Drosophila melanogaster Obp56d – General odorant-binding protein 56d

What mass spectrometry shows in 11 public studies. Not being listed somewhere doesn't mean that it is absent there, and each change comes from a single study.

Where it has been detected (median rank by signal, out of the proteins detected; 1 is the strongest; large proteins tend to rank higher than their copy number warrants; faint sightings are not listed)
- female reproductive tract; #180 of 1700 (1 study)
- larva; #520 of 5100 (2 studies, 120 to 910)
- head; #710 of 4600 (4 studies, 300 to 1600)
- prepupa; #980 of 6900 (1 study)
- whole body; #820 of 3100 (3 studies, 390 to 850)
- testis; #2600 of 5700 (1 study)

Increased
- fat body of third instar Drosophila melanogaster larvae; POLγ exonuclease-deficient mtDNA mutator vs tamas wild-type control: 2.3x (n=4)
- indirect flight muscles of adult Drosophila melanogaster; salm knockdown vs wild type: 2.9x (n=2)